# Mouse epididymal white fat under ketamine anesthesia compared with cervical dislocation

Epididymal fat was removed from fasted male C57BL/6J mice under ketamine anesthesia and compared with fat from mice killed by cervical dislocation. Ketamine is an NMDA receptor antagonist used as an injectable anesthetic. Under anesthesia the tissue stays perfused until removal. Metabolites were measured by HILIC LC-MS in negative mode.

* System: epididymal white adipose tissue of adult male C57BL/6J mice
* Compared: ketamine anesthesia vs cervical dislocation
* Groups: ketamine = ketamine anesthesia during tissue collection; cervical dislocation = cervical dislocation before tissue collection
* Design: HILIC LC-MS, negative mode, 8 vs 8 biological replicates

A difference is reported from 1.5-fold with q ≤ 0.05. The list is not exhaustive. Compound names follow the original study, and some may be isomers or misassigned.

Of 64 compounds tested, 3 were higher and 2 lower in “ketamine” than in “cervical dislocation”.

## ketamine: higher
metabolite,factor,consistent replicates,q
PC 38:6,1.9×,8/8,0.0004
PC 36:4,1.9×,8/8,0.0006
PC 34:2,1.7×,8/8,0.008

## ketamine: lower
compound,factor,consistent replicates,q
Lactic acid,2.4×,8/8,7e-05
Uracil,1.7×,7/8,0.008

Three polyunsaturated phosphatidylcholines (PC 34:2, 36:4 and 38:6) are higher under ketamine, and lactate and uracil are lower. Lower lactate is consistent with less ischemia when tissue is taken from a living animal.